Cyclin-A2 (CCNA2), Homo sapiens (entries 1 to 189 of 379)

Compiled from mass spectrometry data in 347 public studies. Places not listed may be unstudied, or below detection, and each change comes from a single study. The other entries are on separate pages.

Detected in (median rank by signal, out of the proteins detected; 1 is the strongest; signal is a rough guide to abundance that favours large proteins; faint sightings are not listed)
• 1321N1 cells — no. 1600 of 11000 (1 study)
• KM12SM cells — no. 1300 of 6700 (1 study)
• SEM cells — no. 1500 of 8100 (1 study)
• HCT-15 cells — no. 1400 of 5400 (1 study)
• SK-MEL-2 cells — no. 1600 of 6600 (1 study)
• germinal vesicle oocytes — no. 1500 of 6000 (1 study)
• KM12 cells — no. 1600 of 6700 (1 study)
• stem cell-derived cerebral organoids — no. 1500 of 5600 (1 study)
• 2-cell embryo — no. 1600 of 6100 (1 study)
• embryonic stem cells — no. 2000 of 9000 (3 studies, 1800 to 3700)
• T2 cells — no. 1600 of 4700 (1 study)
• Flp-In 293 cells — no. 2100 of 7700 (1 study)
• OCI cells — no. 1300 of 2900 (1 study)
• blastocyst — no. 1900 of 5800 (1 study)
• NCI-H23 cells — no. 2000 of 6100 (2 studies, 1300 to 2700)
• SNU-C5 cells (Homo sapiens with Escherichia coli) — no. 2600 of 9100 (1 study)
• cancer cell lines — no. 2300 of 7300 (1 study)
• HEK293 Flp-In cells — no. 2600 of 8400 (1 study)
• MOLT-4 cells — no. 2100 of 5600 (2 studies, 1500 to 2800)
• T-REx-293 cells — no. 2400 of 7100 (2 studies, 1500 to 3300)
• NCI-H292 cells — no. 2200 of 6000 (1 study)
• KM12C cells — no. 2400 of 6800 (1 study)
• HAP1 cells — no. 2500 of 7100 (10 studies, middle half 2000 to 3300)
• SNU-C5 cells — no. 2600 of 8000 (1 study)
• lymphoma cell lines — no. 2800 of 9100 (1 study)
• hematopoietic stem cells — no. 1800 of 3500 (1 study)
• trophectoderm-like cells — no. 2800 of 8600 (1 study)
• NALM-6 cells — no. 2800 of 8100 (1 study)
• mammary epithelial and breast cancer cell lines — no. 2100 of 4300 (1 study)
• T-ALL cells — no. 2700 of 7500 (1 study)
• HEL cells — no. 2400 of 5500 (1 study)
• foreskin fibroblasts — no. 3100 of 9000 (1 study)
• MelJuSo cells — no. 2700 of 6700 (1 study)
• A549-ACE2 cells — no. 2400 of 5100 (1 study)
• SKM-1 cells — no. 2600 of 6000 (1 study)
• Jurkat cells — no. 2800 of 7000 (8 studies, middle half 2400 to 3300)
• OCI-Ly1 cells — no. 3100 of 7900 (1 study)
• U1 cells (Homo sapiens with Human immunodeficiency virus 1) — no. 2800 of 6400 (1 study)
• iPSC-derived neurons — no. 2800 of 6300 (2 studies, 1800 to 3800)
• A549-ACE2 cells (Homo sapiens with Severe acute respiratory syndrome coronavirus 2) — no. 2500 of 5200 (1 study)
• LS180 cells — no. 3600 of 11000 (1 study)
• HMy2.C1R cells — no. 3100 of 7700 (1 study)
• iPS cells — no. 2900 of 6700 (2 studies, 2300 to 3500)
• PEER cells — no. 2100 of 3400 (1 study)
• OV81.2 cells — no. 3000 of 7200 (1 study)
• SK-MEL-28 cells — no. 3700 of 11000 (1 study)
• K562 cells — no. 2800 of 6200 (20 studies, middle half 2300 to 3000)
• Panc 10.05 cells — no. 2700 of 5500 (1 study)
• HEK293T cells — no. 2800 of 6000 (32 studies, middle half 2500 to 3600)
• colorectal cancer organoids — no. 2900 of 6200 (1 study)
• embryoid bodies — no. 3100 of 7200 (1 study)
• PL-21 cells — no. 2800 of 5700 (1 study)
• EOL-1 cells — no. 2900 of 5900 (1 study)
• SUP-T1 cells — no. 2100 of 3100 (1 study)
• HL-60 cells — no. 2800 of 5500 (4 studies, 2600 to 3700)
• AC16 cells — no. 3000 of 6500 (2 studies, 2800 to 3300)
• induced pluripotent stem cells — no. 3400 of 7800 (11 studies, middle half 2200 to 4100)
• RC-K8 cells — no. 3400 of 7800 (1 study)
• MDA-MB-231-LM2 cells — no. 2900 of 5600 (1 study)
• KM12L4a cells — no. 2900 of 5600 (1 study)
• CCRF-CEM cells — no. 2300 of 3600 (1 study)
• neural progenitor cells — no. 3300 of 7500 (2 studies, 3000 to 3700)
• RKO cells — no. 3300 of 7300 (3 studies, 3200 to 3500)
• SW620 cells — no. 3300 of 7300 (2 studies, 2000 to 4700)
• MDA-MB-231 cells — no. 3100 of 6500 (12 studies, middle half 2500 to 4100)
• U937 cells — no. 2900 of 5400 (6 studies, 1600 to 4100)
• RS4;11 cells — no. 3000 of 5800 (1 study)
• Kasumi-1 cells — no. 2600 of 4500 (3 studies, 2600 to 4000)
• OECM-1 cells — no. 3200 of 6700 (1 study)
• NCI-H660 cells — no. 3900 of 9500 (1 study)
• EGI-1 cells — no. 3000 of 5800 (1 study)
• THP-1 cells — no. 3100 of 6100 (8 studies, middle half 2700 to 3200)
• MEL202 R625G-DEG cells — no. 3600 of 7900 (1 study)
• MD55A3 cells — no. 3500 of 7700 (1 study)
• T cells — no. 2500 of 3700 (1 study)
• colorectal tumor — no. 4100 of 10000 (1 study)
• BLM cells — no. 3600 of 7700 (1 study)
• HCT116 cells — no. 3400 of 7000 (14 studies, middle half 2500 to 3600)
• HEK293 cells — no. 3500 of 7100 (26 studies, middle half 3000 to 4000)
• PLB-985 cells — no. 3200 of 5900 (1 study)
• OPM-2 cells — no. 3700 of 8100 (1 study)
• KBM-7 cells — no. 3600 of 7500 (1 study)
• HMC3 cells — no. 3800 of 8100 (2 studies, 2900 to 4600)
• AML cells — no. 3300 of 6200 (2 studies, 2400 to 4100)
• UT-7 cells — no. 3200 of 5900 (1 study)
• THP-1 cells (Homo sapiens with Semliki Forest virus) — no. 2900 of 4900 (1 study)
• JeKo-1 cells — no. 3100 of 5500 (1 study)
• 293T cells (Homo sapiens with Severe acute respiratory syndrome coronavirus 2) — no. 3700 of 7600 (1 study)
• 293T cells — no. 3700 of 7600 (1 study)
• CD8+ CAR-T cells — no. 3400 of 6400 (1 study)
• glioblastoma cells — no. 3600 of 7200 (1 study)
• K029A cells — no. 3400 of 6300 (1 study)
• A673 cells — no. 3300 of 5900 (2 studies, 2800 to 3800)
• SIG-M5 cells — no. 3300 of 5800 (1 study)
• LPS141 cells — no. 4000 of 8200 (1 study)
• MEG-01 cells — no. 3700 of 7400 (1 study)
• LNCaP AI cells — no. 3600 of 6700 (1 study)
• MV4-11 cells — no. 3700 of 7000 (4 studies, 2800 to 4900)
• MDA-MB-468 cells — no. 3600 of 6700 (3 studies, 2900 to 3700)
• Caco-2 cells — no. 3800 of 7400 (1 study)
• NCI-H1975 cells — no. 4000 of 7900 (1 study)
• OCI-AML2 cells — no. 3500 of 6100 (1 study)
• SW480 cells — no. 4000 of 7900 (5 studies, 1400 to 5700)
• MM.1S cells — no. 3600 of 6400 (6 studies, 1700 to 4200)
• LX-2 cells — no. 3900 of 7300 (2 studies, 3500 to 4200)
• LP-1 cells — no. 4100 of 8100 (1 study)
• Caco-2 cells (Homo sapiens with Severe acute respiratory syndrome coronavirus 2) — no. 3900 of 7400 (1 study)
• RPMI-8226 cells — no. 3600 of 6200 (2 studies, 3400 to 3800)
• MOLM-13 cells — no. 4000 of 7600 (2 studies, 3700 to 4200)
• NCI-H1568 cells — no. 3900 of 7200 (1 study)
• blood outgrowth endothelial cells — no. 4200 of 8300 (1 study)
• Huh7 cells — no. 4100 of 8200 (5 studies, 2400 to 5100)
• NB4 cells — no. 3600 of 6000 (1 study)
• A2780 cells — no. 4000 of 7600 (2 studies, 3700 to 4300)
• IMR-90 cells — no. 4000 of 7500 (1 study)
• SD-1 cells — no. 3500 of 5700 (1 study)
• DLD-1 cells — no. 4500 of 9300 (2 studies, 4100 to 4900)
• OVCAR-8 cells — no. 3700 of 6300 (2 studies, 3700 to 3800)
• MM6 cells — no. 3600 of 5900 (1 study)
• Huh7 cells (Homo sapiens with Severe acute respiratory syndrome coronavirus 2) — no. 4100 of 7600 (1 study)
• OCI-AML5 cells — no. 3600 of 5900 (1 study)
• D283 Med cells — no. 4600 of 9600 (1 study)
• Ewing sarcoma cells — no. 4100 of 7300 (1 study)
• H460 cells — no. 3900 of 6500 (1 study)
• SH-SY5Y cells — no. 4500 of 8900 (6 studies, 3600 to 5300)
• BT-20 cells — no. 4300 of 8100 (1 study)
• Mono-Mac-6 cells — no. 3700 of 6000 (1 study)
• liver metastasis — no. 4000 of 7000 (1 study)
• osteosarcoma cells — no. 4100 of 7100 (1 study)
• glioma stem cells — no. 4400 of 8500 (2 studies, 3600 to 5300)
• 1BR3-hTERT cells — no. 4200 of 7400 (1 study)
• melanoma cells — no. 4200 of 7400 (1 study)
• SK-MEL-147 cells — no. 4300 of 8000 (1 study)
• U2OS cells — no. 4200 of 7700 (6 studies, 1800 to 4900)
• HaCaT cells — no. 4400 of 8400 (3 studies, 4300 to 5700)
• giant cell tumor of bone cells — no. 4100 of 7000 (1 study)
• A549 cells (Homo sapiens with Simian adenovirus Y25 with Severe acute respiratory syndrome coronavirus 2) — no. 3900 of 6400 (1 study)
• OCI-AML3 cells — no. 3800 of 6000 (1 study)
• NB1 cells — no. 4500 of 8300 (2 studies, 3900 to 5000)
• OVCAR-3 cells — no. 4500 of 8700 (2 studies, 4200 to 4800)
• iPSC-derived cardiomyocytes — no. 4500 of 8600 (2 studies, 3700 to 5300)
• COR-L24 cells — no. 4500 of 8500 (1 study)
• ML-2 cells — no. 3700 of 5800 (1 study)
• fibroblasts (Homo sapiens with Murine respirovirus) — no. 4200 of 7300 (1 study)
• OV231 cells — no. 4200 of 7200 (1 study)
• HEL92.1.7 cells — no. 3800 of 5800 (1 study)
• TIG-3 cells — no. 4100 of 6700 (1 study)
• cultured cancer cells — no. 4600 of 8300 (1 study)
• SET-2 cells — no. 3900 of 5900 (1 study)
• fibroblasts — no. 4400 of 7500 (2 studies, 4200 to 4600)
• HepG2 cells — no. 4400 of 7700 (7 studies, 1700 to 6700)
• HT-29 cells — no. 4600 of 8300 (4 studies, 770 to 6400)
• ovarian clear cell carcinoma cells — no. 4000 of 6100 (1 study)
• KG-1a cells — no. 3900 of 6000 (1 study)
• GP2d cells — no. 4000 of 6200 (1 study)
• Ramos cells — no. 4200 of 6600 (3 studies, 2100 to 4300)
• 22Rv1 cells — no. 4400 of 7300 (1 study)
• cultured breast cell line — no. 4300 of 6900 (1 study)
• NCI-H2030 cells — no. 4600 of 7900 (1 study)
• SK-N-BE(2) cells — no. 4000 of 6000 (1 study)
• Calu-3 cells (Homo sapiens with Severe acute respiratory syndrome coronavirus 2) — no. 4500 of 7400 (2 studies, 4300 to 4600)
• BT-474 cells — no. 4700 of 8000 (2 studies, 4200 to 5200)
• U-87 MG cells — no. 4600 of 7900 (2 studies, 4600 to 4700)
• Calu-3 cells — no. 4500 of 7400 (1 study)
• A549 cells — no. 4700 of 8000 (8 studies, middle half 3800 to 5300)
• PANC-1 cells — no. 4700 of 7800 (3 studies, 2000 to 5400)
• MCF7 cells — no. 4600 of 7300 (5 studies, 2000 to 5400)
• T47D cells — no. 4400 of 6900 (1 study)
• LNCaP cells — no. 5000 of 8800 (1 study)
• SU.86.86 cells — no. 4800 of 7900 (1 study)
• iPSC-derived midbrain progenitor cells — no. 4400 of 6700 (1 study)
• SaOS-2 cells — no. 4500 of 7000 (1 study)
• CD4+ T cells — no. 4800 of 7700 (2 studies, 4700 to 4800)
• Huh7 cells (Homo sapiens with SARS coronavirus) — no. 4400 of 6500 (1 study)
• HPAC cells — no. 4300 of 6100 (1 study)
• liver endothelial cells — no. 5000 of 8400 (1 study)
• GAMG cells — no. 4700 of 7400 (1 study)
• WM239A cells — no. 4700 of 7200 (1 study)
• A431 cells — no. 4900 of 7900 (1 study)
• BT-549 cells — no. 4600 of 7000 (1 study)
• JJN-3 cells — no. 5100 of 8400 (1 study)
• HT-1080 cells — no. 5000 of 8200 (3 studies, 2900 to 5100)
• gastric cancer cell lines — no. 4800 of 7500 (1 study)
• brain endothelial cells — no. 5200 of 8500 (1 study)
• MCF7 and T47D cells — no. 4900 of 7400 (1 study)
• HUVEC — no. 5200 of 8500 (1 study)
• PC-3 cells — no. 5000 of 7600 (3 studies, 4300 to 5100)
• LM2 cells — no. 4900 of 7400 (1 study)
• kidney endothelial cells — no. 5300 of 8500 (1 study)